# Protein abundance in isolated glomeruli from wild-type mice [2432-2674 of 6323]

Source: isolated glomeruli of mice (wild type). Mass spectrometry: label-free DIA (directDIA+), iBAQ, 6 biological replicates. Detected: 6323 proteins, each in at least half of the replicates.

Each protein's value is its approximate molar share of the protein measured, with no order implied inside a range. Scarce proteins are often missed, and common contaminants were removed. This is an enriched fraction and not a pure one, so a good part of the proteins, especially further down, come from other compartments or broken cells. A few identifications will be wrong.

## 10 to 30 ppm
• Alanine--tRNA ligase, cytoplasmic (Aars1) [Q8BGQ7]  usual location: cytoplasm and nucleus
• BRISC complex subunit Abraxas 2 (Abraxas2) [Q3TCJ1]  usual location: cytoplasm and nucleus
• Lysophosphatidic acid phosphatase type 6 (Acp6) [Q8BP40]  usual location: mitochondrion
• Alpha-centractin (Actr1a) [P61164]  usual location: cytoplasm and cytoskeleton
• Adhesion G protein-coupled receptor F5 (Adgrf5) [G5E8Q8]  usual location: cell membrane
• Mitochondrial inner membrane m-AAA protease component AFG3L2 (Afg3l2) [Q8JZQ2]  usual location: mitochondrion
• Protein argonaute-3 (Ago3) [Q8CJF9]  usual location: cytoplasm and p-body
• Aldose reductase-related protein 2 (Akr1b8) [P45377]  usual location: cytoplasm
• 3-alpha-hydroxysteroid dehydrogenase type 1 (Akr1c14) [Q91WT7]
• AMP deaminase 2 (Ampd2) [Q9DBT5]
• Anoctamin-1 (Ano1) [Q8BHY3]  usual location: apical cell membrane and presynapse
• AP-1 complex subunit mu-1 (Ap1m1) [P35585]  usual location: Golgi and cytoplasmic vesicle
• AP-3 complex subunit sigma-1 (Ap3s1) [Q9DCR2]  usual location: Golgi and cytoplasmic vesicle membrane
• ADP-ribosylation factor GTPase-activating protein 1 (Arfgap1) [Q9EPJ9]  usual location: cytoplasm and Golgi
• Rho GTPase-activating protein 31 (Arhgap31) [A6X8Z5]  usual location: cell projection and lamellipodium
• Rho guanine nucleotide exchange factor 18 (Arhgef18) [Q6P9R4]  usual location: cytoplasm and cytoskeleton
• Rho guanine nucleotide exchange factor 2 (Arhgef2) [Q60875]  usual location: cytoplasm and cytoskeleton
• Armadillo repeat-containing protein 6 (Armc6) [Q8BNU0]
• Argininosuccinate lyase (Asl) [Q91YI0]
• Myc box-dependent-interacting protein 1 (Bin1) [O08539]  usual location: nucleus and cytoplasm
• Bridging integrator 3 (Bin3) [Q9JI08]  usual location: cytoplasm and cytoskeleton
• Bleomycin hydrolase (Blmh) [Q8R016]  usual location: cytoplasm and cytoplasmic granule
• Biorientation of chromosomes in cell division protein 1 (Bod1) [Q5SQY2]  usual location: cytoplasm and cytoskeleton
• Ribosome biogenesis protein BOP1 (Bop1) [P97452]  usual location: nucleus and nucleolus
• 18S rRNA (guanine-N(7))-methyltransferase (Bud23) [Q9CY21]  usual location: nucleus and nucleoplasm
• Complement C1q tumor necrosis factor-related protein 1 (C1qtnf1) [Q9QXP7]  usual location: secreted
• Complement component C8 alpha chain (C8a) [Q8K182]  usual location: secreted and target cell membrane
• Carbonic anhydrase 2 (Ca2) [P00920]  usual location: cytoplasm and cell membrane
• E3 ubiquitin-protein ligase CBL (Cbl) [P22682]  usual location: cytoplasm and cell membrane
• Coiled-coil domain-containing protein 6 (Ccdc6) [D3YZP9]  usual location: cytoplasm and cytoskeleton
• Complement decay-accelerating factor, GPI-anchored (Cd55) [Q61475]  usual location: cell membrane
• Cyclin-dependent kinase 2-associated protein 1 (Cdk2ap1) [O35207]  usual location: nucleus and chromosome
• Cyclin-dependent kinase 5 (Cdk5) [P49615]  usual location: nucleus and cytoplasm
• Cyclin-dependent kinase inhibitor 1B (Cdkn1b) [P46414]  usual location: nucleus and cytoplasm
• Cell surface hyaluronidase (Cemip2) [Q5FWI3]  usual location: cell membrane
• Ceramide transfer protein (Cert1) [Q9EQG9]  usual location: cytoplasm and Golgi
• Cilia- and flagella-associated protein 410 (Cfap410) [Q8C6G1]  usual location: cell projection and cilium
• Small ribosomal subunit protein mS37 (Chchd1) [Q9CQA6]  usual location: mitochondrion and nucleus
• Choline dehydrogenase, mitochondrial (Chdh) [Q8BJ64]  usual location: mitochondrion
• Cytoskeleton-associated protein 5 (Ckap5) [A2AGT5]  usual location: cytoplasm and cytoskeleton
• Citramalyl-CoA lyase, mitochondrial (Clybl) [Q8R4N0]  usual location: mitochondrion
• Carboxymethylenebutenolidase homolog (Cmbl) [Q8R1G2]  usual location: cytoplasm and cytosol
• COP9 signalosome complex subunit 2 (Cops2) [P61202]  usual location: cytoplasm and nucleus
• COP9 signalosome complex subunit 4 (Cops4) [O88544]  usual location: cytoplasm and nucleus
• Casein kinase I isoform epsilon (Csnk1e) [Q9JMK2]  usual location: cytoplasm and nucleus
• Spliceosome-associated protein CWC27 homolog (Cwc27) [Q3TKY6]  usual location: nucleus
• Cytohesin-1 (Cyth1) [Q9QX11]  usual location: cell membrane and cytoplasm
• Sphingolipid delta(4)-desaturase DES1 (Degs1) [O09005]  usual location: mitochondrion and endoplasmic reticulum
• DnaJ homolog subfamily C member 17 (Dnajc17) [Q91WT4]  usual location: cytoplasm and nucleus
• Dedicator of cytokinesis protein 7 (Dock7) [Q8R1A4]  usual location: cell projection and axon
• Dysbindin (Dtnbp1) [Q91WZ8]  usual location: cytoplasm and cytoplasmic vesicle membrane
• Enoyl-CoA hydratase domain-containing protein 3, mitochondrial (Echdc3) [Q9D7J9]  usual location: mitochondrion
• Endothelial differentiation-related factor 1 (Edf1) [Q9JMG1]  usual location: cytoplasm and nucleus
• Early endosome antigen 1 (Eea1) [Q8BL66]  usual location: cytoplasm and early endosome membrane
• Elongation factor-like GTPase 1 (Efl1) [Q8C0D5]
• Eukaryotic translation initiation factor 2 subunit 3, Y-linked (Eif2s3y) [Q9Z0N2]
• Eukaryotic translation initiation factor 3 subunit B (Eif3b) [Q8JZQ9]  usual location: cytoplasm and stress granule
• Eukaryotic initiation factor 4A-II (Eif4a2) [P10630]
• Elongin-A (Eloa) [Q8CB77]  usual location: nucleus
• Epsin-1 (Epn1) [Q80VP1]  usual location: cytoplasm and cell membrane
• Epidermal growth factor receptor substrate 15 (Eps15) [P42567]  usual location: cytoplasm and cell membrane
• DNA excision repair protein ERCC-1 (Ercc1) [P07903]  usual location: nucleus
• Transcriptional regulator ERG (Erg) [P81270]  usual location: nucleus and cytoplasm
• Protein FAM110A (Fam110a) [Q8R184]  usual location: cytoplasm and cytoskeleton
• FK506-binding protein 15 (Fkbp15) [Q6P9Q6]  usual location: cytoplasm and cell projection
• Forkhead box protein C1 (Foxc1) [Q61572]  usual location: nucleus
• FERM domain-containing protein 4A (Frmd4a) [Q8BIE6]  usual location: cytoplasm and cytoskeleton
• GA-binding protein subunit beta-1 (Gabpb1) [Q00420]  usual location: nucleus
• Polypeptide N-acetylgalactosaminyltransferase 2 (Galnt2) [Q6PB93]  usual location: Golgi and secreted
• Transcriptional repressor p66-beta (Gatad2b) [Q8VHR5]  usual location: nucleus and chromosome
• GDP-L-fucose synthase (Gfus) [P23591]
• Beta-galactosidase (Glb1) [P23780]  usual location: lysosome
• Guanine nucleotide-binding protein subunit alpha-13 (Gna13) [P27601]  usual location: membrane and melanosome
• Guanine nucleotide-binding protein G(o) subunit alpha (Gnao1) [P18872]  usual location: cell membrane and membrane
• Guanine nucleotide-binding protein-like 1 (Gnl1) [P36916]
• Golgi SNAP receptor complex member 1 (Gosr1) [O88630]  usual location: Golgi
• Glutathione S-transferase omega-1 (Gsto1) [O09131]  usual location: cytoplasm and cytosol
• Homogentisate 1,2-dioxygenase (Hgd) [O09173]
• HIG1 domain family member 1A, mitochondrial (Higd1a) [Q9JLR9]  usual location: mitochondrion
• High mobility group protein 20A (Hmg20a) [Q9DC33]  usual location: nucleus
• Hemopexin (Hpx) [Q91X72]  usual location: secreted
• Iron-sulfur cluster co-chaperone protein HscB (Hscb) [Q8K3A0]  usual location: cytoplasm and mitochondrion
• Estradiol 17-beta-dehydrogenase 11 (Hsd17b11) [Q9EQ06]  usual location: endoplasmic reticulum and lipid droplet
• Heat shock-related 70 kDa protein 2 (Hspa2) [P17156]  usual location: cytoplasm and cytoskeleton
• Heat shock 70 kDa protein 4L (Hspa4l) [P48722]  usual location: cytoplasm and nucleus
• Serine protease HTRA1 (Htra1) [Q9R118]  usual location: cell membrane and secreted
• Putative hydroxypyruvate isomerase (Hyi) [Q8R1F5]
• Interferon-activable protein 203 (Ifi203) [O35368]  usual location: nucleus
• Insulin-like growth factor 2 mRNA-binding protein 2 (Igf2bp2) [Q5SF07]  usual location: nucleus and cytoplasm
• Immunoglobulin kappa chain variable 8-24 (Igkv8-24) [A0A140T8P5]
• Immunoglobulin kappa chain variable 9-124 (Igkv9-124) [A0A075B5K2]
• NF-kappa-B essential modulator (Ikbkg) [O88522]  usual location: cytoplasm and nucleus
• Inosine-5'-monophosphate dehydrogenase 1 (Impdh1) [P50096]  usual location: cytoplasm and nucleus
• INO80 complex subunit C (Ino80c) [Q8BHA0]  usual location: nucleus
• Interferon regulatory factor 2-binding protein 1 (Irf2bp1) [Q8R3Y8]  usual location: nucleus
• Integrin alpha-2 (Itga2) [Q62469]  usual location: membrane
• Inositol 1,4,5-trisphosphate-gated calcium channel ITPR1 (Itpr1) [P11881]  usual location: endoplasmic reticulum and cytoplasmic vesicle
• Intersectin-2 (Itsn2) [Q9Z0R6]  usual location: cytoplasm
• Kielin/chordin-like protein (Kcp) [Q3U492]  usual location: secreted
• Uncharacterized protein KIAA0513 (Kiaa0513) [Q8R0A7]
• Krueppel-like factor 13 (Klf13) [Q9JJZ6]  usual location: nucleus
• Leucine--tRNA ligase, cytoplasmic (Lars1) [Q8BMJ2]  usual location: cytoplasm
• LEM domain-containing protein 2 (Lemd2) [Q6DVA0]  usual location: nucleus and cytoplasm
• Lipoyl synthase, mitochondrial (Lias) [Q99M04]  usual location: mitochondrion
• LIM domain-containing protein 2 (Limd2) [Q8BGB5]  usual location: cytoplasm and nucleus
• Lethal(2) giant larvae protein homolog 1 (Llgl1) [Q80Y17]  usual location: early endosome membrane and Golgi
• Leucyl-cystinyl aminopeptidase (Lnpep) [Q8C129]  usual location: cell membrane and endomembrane system
• LYR motif-containing protein 2 (Lyrm2) [Q8R033]  usual location: mitochondrion
• Dolichyl-diphosphooligosaccharide--protein glycosyltransferase subunit MAGT1 (Magt1) [Q9CQY5]  usual location: cell membrane and endoplasmic reticulum
• Lysosomal alpha-mannosidase (Man2b1) [O09159]  usual location: lysosome
• MAP/microtubule affinity-regulating kinase 3 (Mark3) [Q03141]  usual location: cell membrane and cell projection
• Mitochondrial antiviral-signaling protein (Mavs) [Q8VCF0]  usual location: mitochondrion and peroxisome
• Chromatin modification-related protein MEAF6 (Meaf6) [Q2VPQ9]  usual location: nucleus and nucleolus
• Mediator of RNA polymerase II transcription subunit 10 (Med10) [Q9CXU0]  usual location: nucleus
• Misshapen-like kinase 1 (Mink1) [Q9JM52]  usual location: cytoplasm and postsynaptic density
• Large ribosomal subunit protein uL14m (Mrpl14) [Q9D1I6]  usual location: mitochondrion
• Large ribosomal subunit protein uL30m (Mrpl30) [Q9D7N6]  usual location: mitochondrion
• Large ribosomal subunit protein mL40 (Mrpl40) [Q9Z2Q5]  usual location: mitochondrion
• Large ribosomal subunit protein mL45 (Mrpl45) [Q9D0Q7]  usual location: mitochondrion
• Large ribosomal subunit protein uL29m (Mrpl47) [Q8K2Y7]  usual location: mitochondrion
• Small ribosomal subunit protein bS18m (Mrps18c) [Q8R2L5]  usual location: mitochondrion
• Small ribosomal subunit protein mS26 (Mrps26) [Q80ZS3]  usual location: mitochondrion
• Small ribosomal subunit protein mS35 (Mrps35) [Q8BJZ4]  usual location: mitochondrion
• Small ribosomal subunit protein uS7m (Mrps7) [Q80X85]  usual location: mitochondrion
• Mitochondrial peptide methionine sulfoxide reductase (Msra) [Q9D6Y7]  usual location: mitochondrion and cytoplasm
• Methionine-R-sulfoxide reductase B2, mitochondrial (Msrb2) [Q78J03]  usual location: mitochondrion
• Phosphatidylinositol-3,5-bisphosphate 3-phosphatase MTMR2 (Mtmr2) [Q9Z2D1]  usual location: cytoplasm and early endosome membrane
• Exosome RNA helicase MTR4 (Mtrex) [Q9CZU3]  usual location: nucleus and nucleoplasm
• N-alpha-acetyltransferase 38, NatC auxiliary subunit (Naa38) [Q9D2U5]  usual location: cytoplasm and nucleus
• Alpha-soluble NSF attachment protein (Napa) [Q9DB05]  usual location: cell membrane
• NADH dehydrogenase [ubiquinone] 1 beta subcomplex subunit 11, mitochondrial (Ndufb11) [O09111]  usual location: mitochondrion
• Nuclear factor 1 C-type (Nfic) [P70255]  usual location: nucleus
• NHL repeat-containing protein 2 (Nhlrc2) [Q8BZW8]  usual location: cytoplasm and cytosol
• MKI67 FHA domain-interacting nucleolar phosphoprotein (Nifk) [Q91VE6]  usual location: nucleus and nucleolus
• Nischarin (Nisch) [Q80TM9]  usual location: cell membrane and cytoplasm
• Deaminated glutathione amidase (Nit1) [Q8VDK1]  usual location: mitochondrion and cytoplasm
• Nitric oxide synthase 3 (Nos3) [P70313]  usual location: membrane and caveola
• Puromycin-sensitive aminopeptidase (Npepps) [Q11011]  usual location: cytoplasm and cytosol
• Glucocorticoid receptor (Nr3c1) [P06537]  usual location: cytoplasm and nucleus
• N-terminal Xaa-Pro-Lys N-methyltransferase 1 (Ntmt1) [Q8R2U4]  usual location: nucleus
• Cleavage and polyadenylation specificity factor subunit 5 (Nudt21) [Q9CQF3]  usual location: nucleus and cytoplasm
• Nuclear pore complex protein Nup153 (Nup153) [E9Q3G8]  usual location: nucleus and nuclear pore complex
• Nuclear pore complex protein Nup214 (Nup214) [Q80U93]  usual location: nucleus and nuclear pore complex
• Nucleoporin p58/p45 (Nup58) [Q8R332]  usual location: nucleus and nuclear pore complex
• Nuclear pore complex protein Nup98-Nup96 (Nup98) [Q6PFD9]  usual location: nucleus and nuclear pore complex
• Platelet-activating factor acetylhydrolase IB subunit alpha1 (Pafah1b3) [Q61205]  usual location: cytoplasm
• Polyadenylate-binding protein-interacting protein 2 (Paip2) [Q9D6V8]  usual location: cytoplasm
• Paladin (Pald1) [P70261]  usual location: cytoplasm and cytosol
• Paralemmin-1 (Palm) [Q9Z0P4]  usual location: cell membrane and cell projection
• Pre-B-cell leukemia transcription factor-interacting protein 1 (Pbxip1) [Q3TVI8]  usual location: cytoplasm and cytoskeleton
• mRNA (2'-O-methyladenosine-N(6)-)-methyltransferase (Pcif1) [P59114]  usual location: nucleus
• Programmed cell death protein 4 (Pdcd4) [Q61823]  usual location: nucleus and cytoplasm
• Prefoldin subunit 5 (Pfdn5) [Q9WU28]  usual location: nucleus
• Peptidoglycan recognition protein 1 (Pglyrp1) [O88593]  usual location: cytoplasm and secreted
• PHD finger protein 1 (Phf1) [Q9Z1B8]  usual location: nucleus and cytoplasm
• PHD finger protein 6 (Phf6) [Q9D4J7]  usual location: nucleus and nucleolus
• Pleckstrin homology-like domain family A member 3 (Phlda3) [Q9WV95]  usual location: cytoplasm and membrane
• Urokinase plasminogen activator surface receptor (Plaur) [P35456]  usual location: cell membrane and secreted
• 1-phosphatidylinositol 4,5-bisphosphate phosphodiesterase delta-1 (Plcd1) [Q8R3B1]
• Pleckstrin homology domain-containing family O member 2 (Plekho2) [Q8K124]
• GDP-fucose protein O-fucosyltransferase 2 (Pofut2) [Q8VHI3]  usual location: endoplasmic reticulum and Golgi
• DNA-directed RNA polymerases I, II, and III subunit RPABC4 (Polr2k) [Q63871]  usual location: nucleus and nucleolus
• DNA-directed RNA polymerase III subunit RPC10 (Polr3k) [Q9CQZ7]  usual location: nucleus
• Peptidyl-prolyl cis-trans isomerase C (Ppic) [P30412]  usual location: cytoplasm
• Peptidyl-prolyl cis-trans isomerase-like 3 (Ppil3) [Q9D6L8]
• Protein phosphatase 1B (Ppm1b) [P36993]  usual location: cytoplasm and cytosol
• E3 ubiquitin-protein ligase PPP1R11 (Ppp1r11) [Q8K1L5]
• Protein phosphatase 3 catalytic subunit alpha (Ppp3ca) [P63328]  usual location: cytoplasm and cell membrane
• Pre-mRNA-splicing factor 18 (Prpf18) [Q8BM39]  usual location: nucleus
• Protein PRRC1 (Prrc1) [Q3UPH1]  usual location: Golgi and cytoplasm
• Protein PRRC2A (Prrc2a) [Q7TSC1]  usual location: cytoplasm and nucleus
• Proteasome activator complex subunit 3 (Psme3) [P61290]  usual location: nucleus and cytoplasm
• Parvalbumin alpha (Pvalb) [P32848]
• UPF0547 protein C16orf87 homolog (Q9CR55)
• Ras-related protein Rab-22A (Rab22a) [P35285]  usual location: endosome membrane and cell membrane
• Ras-related protein Rab-8B (Rab8b) [P61028]  usual location: cell membrane and cytoplasmic vesicle
• E3 SUMO-protein ligase RanBP2 (Ranbp2) [Q9ERU9]  usual location: nucleus and nuclear pore complex
• Histone-binding protein RBBP7 (Rbbp7) [Q60973]  usual location: nucleus
• RNA-binding protein 10 (Rbm10) [Q99KG3]  usual location: nucleus
• Putative RNA-binding protein 15B (Rbm15b) [Q6PHZ5]  usual location: nucleus and nucleoplasm
• RNA-binding protein 28 (Rbm28) [Q8CGC6]  usual location: nucleus and nucleolus
• RNA-binding protein 4B (Rbm4b) [Q8VE92]  usual location: nucleus and nucleolus
• RNA-binding protein 7 (Rbm7) [Q9CQT2]  usual location: nucleus and nucleoplasm
• RNA-binding motif, single-stranded-interacting protein 3 (Rbms3) [Q8BWL5]  usual location: cytoplasm
• Retinol dehydrogenase 14 (Rdh14) [Q9ERI6]
• RELT-like protein 1 (Rell1) [Q8K2J7]  usual location: cell membrane
• Reticulophagy regulator 3 (Retreg3) [Q9CQV4]  usual location: endoplasmic reticulum
• Replication factor C subunit 4 (Rfc4) [Q99J62]  usual location: nucleus
• Rho-related GTP-binding protein RhoD (Rhod) [P97348]  usual location: cell membrane and early endosome
• E3 ubiquitin-protein ligase RNF126 (Rnf126) [Q91YL2]  usual location: cytoplasm and nucleus
• RING finger protein 214 (Rnf214) [Q8BFU3]
• E3 ubiquitin-protein ligase BRE1B (Rnf40) [Q3U319]  usual location: nucleus
• Ribosomal protein S6 kinase alpha-3 (Rps6ka3) [P18654]  usual location: nucleus and cytoplasm
• GTP-binding protein RAD (Rrad) [O88667]  usual location: cell membrane
• Scaffold attachment factor B2 (Safb2) [Q80YR5]  usual location: cytoplasm and nucleus
• Store-operated calcium entry-associated regulatory factor (Saraf) [Q8R3Q0]  usual location: endoplasmic reticulum
• Secretory carrier-associated membrane protein 1 (Scamp1) [Q8K021]  usual location: Golgi and recycling endosome membrane
• Lysosome membrane protein 2 (Scarb2) [O35114]  usual location: lysosome
• Succinate dehydrogenase assembly factor 2, mitochondrial (Sdhaf2) [Q8C6I2]  usual location: mitochondrion
• Translocation protein SEC62 (Sec62) [Q8BU14]  usual location: endoplasmic reticulum
• Splicing factor 3B subunit 3 (Sf3b3) [Q921M3]  usual location: nucleus
• Suppressor of IKBKE 1 (Sike1) [Q9CPR7]  usual location: cytoplasm
• Mitochondrial 2-oxoglutarate/malate carrier protein (Slc25a11) [Q9CR62]  usual location: mitochondrion
• Ribosome biogenesis protein SLX9 homolog (Slx9) [P58468]  usual location: nucleus and nucleolus
• Mothers against decapentaplegic homolog 1 (Smad1) [P70340]  usual location: cytoplasm and nucleus
• Transcription factor Sp3 (Sp3) [O70494]  usual location: nucleus and pml body
• Signal recognition particle subunit SRP68 (Srp68) [Q8BMA6]  usual location: cytoplasm and nucleus
• Double-stranded RNA-binding protein Staufen homolog 1 (Stau1) [Q9Z108]  usual location: cytoplasm and rough endoplasmic reticulum
• Striatin-4 (Strn4) [P58404]  usual location: cytoplasm and membrane
• Surfeit locus protein 2 (Surf2) [P09926]
• SUZ RNA-binding domain-containing (Szrd1) [Q6NXN1]
• Transforming acidic coiled-coil-containing protein 1 (Tacc1) [Q6Y685]  usual location: cytoplasm and nucleus
• TBC1 domain family member 13 (Tbc1d13) [Q8R3D1]  usual location: membrane and cytoplasm
• Treacle protein (Tcof1) [O08784]  usual location: nucleus and nucleolus
• Testis development-related protein (Tdrp) [Q8C5P7]  usual location: nucleus and cytoplasm
• Testis-expressed protein 264 homolog (Tex264) [E9Q137]  usual location: endoplasmic reticulum and cytoplasmic vesicle
• Serotransferrin (Tf) [Q921I1]  usual location: secreted
• Thrombomodulin (Thbd) [P15306]  usual location: membrane
• Cytotoxic granule associated RNA binding protein TIA1 (Tia1) [P52912]  usual location: nucleus and cytoplasm
• Nucleolysin TIAR (Tial1) [P70318]  usual location: nucleus and cytoplasm
• Mitochondrial import inner membrane translocase subunit TIM50 (Timm50) [Q9D880]  usual location: mitochondrion
• TIP41-like protein (Tiprl) [Q8BH58]  usual location: cytoplasm
• Tight junction-associated protein 1 (Tjap1) [Q9DCD5]  usual location: Golgi and cell junction
• Transmembrane protein 43 (Tmem43) [Q9DBS1]  usual location: endoplasmic reticulum and nucleus
• Taperin (Tprn) [A2AI08]  usual location: cell projection and stereocilium
• Heat shock protein 75 kDa, mitochondrial (Trap1) [Q9CQN1]  usual location: mitochondrion
• Trafficking protein particle complex subunit 3 (Trappc3) [O55013]  usual location: Golgi and endoplasmic reticulum
• U5 small nuclear ribonucleoprotein TSSC4 (Tssc4) [Q9JHE7]  usual location: nucleus and cytoplasm
• Thioredoxin, mitochondrial (Txn2) [P97493]  usual location: mitochondrion
• Ubiquitin-like protein 4A (Ubl4a) [P21126]  usual location: cytoplasm and cytosol
• Upstream-binding protein 1 (Ubp1) [Q811S7]  usual location: nucleus
• UBX domain-containing protein 7 (Ubxn7) [Q6P5G6]  usual location: nucleus
• Ubiquitin carboxyl-terminal hydrolase 10 (Usp10) [P52479]  usual location: cytoplasm and nucleus
• Ubiquitin carboxyl-terminal hydrolase 39 (Usp39) [Q3TIX9]  usual location: nucleus
• von Hippel-Lindau disease tumor suppressor (Vhl) [P40338]  usual location: cytoplasm and cell membrane
• Vacuolar protein sorting-associated protein 51 homolog (Vps51) [Q3UVL4]  usual location: Golgi and recycling endosome
• DNA repair protein complementing XP-A cells homolog (Xpa) [Q64267]  usual location: nucleus
• Y-box-binding protein 1 (Ybx1) [P62960]  usual location: cytoplasm and nucleus
• Threonylcarbamoyl-AMP synthase (Yrdc) [Q3U5F4]  usual location: cytoplasm and mitochondrion
• YTH domain-containing protein 1 (Ythdc1) [E9Q5K9]  usual location: nucleus
• YTH domain-containing family protein 1 (Ythdf1) [P59326]  usual location: cytoplasm and p-body
• Zinc finger CCCH domain-containing protein 14 (Zc3h14) [Q8BJ05]  usual location: nucleus
• Palmitoyltransferase ZDHHC5 (Zdhhc5) [Q8VDZ4]  usual location: cell membrane